TRIP12 (E3 ubiquitin-protein ligase) in Sus scrofa

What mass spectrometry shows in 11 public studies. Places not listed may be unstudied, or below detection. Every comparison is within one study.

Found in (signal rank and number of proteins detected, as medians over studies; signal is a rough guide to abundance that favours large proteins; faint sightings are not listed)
granulosa cells: rank 530 of 3700 (2 studies, 510 to 560)
cecum: rank 1100 of 3500 (1 study)
pancreatic ductal organoids: rank 2000 of 8300 (1 study)
proximal colon: rank 1500 of 3500 (1 study)
lung: rank 2900 of 6100 (1 study)
ileum: rank 2200 of 3300 (1 study)
anterior pituitary cells: rank 3200 of 6400 (1 study)
left ventricle: rank 3000 of 5000 (1 study)
liver: rank 3300 of 5600 (1 study)
pancreas: rank 3700 of 6900 (1 study)
left atrium: rank 3300 of 5200 (1 study)
right atrium: rank 3300 of 5200 (1 study)
right ventricle: rank 3300 of 5000 (1 study)
endometrium: rank 3400 of 5100 (1 study)
longissimus dorsi muscle: rank 3500 of 5100 (1 study)

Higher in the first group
6 months vs 0 months old, large-body Lijiang pigs — longissimus dorsi muscle of large-body Lijiang pigs — 1.5× (n=3)